**Clp R domain-containing protein (LOC100804035), Glycine max [I1KBY3]**

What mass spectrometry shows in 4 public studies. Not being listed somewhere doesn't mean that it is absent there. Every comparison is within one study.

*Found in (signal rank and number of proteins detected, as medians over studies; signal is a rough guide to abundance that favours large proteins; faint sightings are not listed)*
- leaf: no. 150 of 1300 (2 studies, 71 to 230)
- leaf (Glycine max with Tetranychus urticae): no. 200 of 840 (1 study)
- miso (microbial community with Glycine max): no. 490 of 1200 (1 study)
- alternative protein food: no. 1800 of 4300 (1 study)

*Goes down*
- low phosphate vs high phosphate, in first trifoliate leaves of soybean (Williams 82) seedlings grown hydroponically: 1.6x (n=3)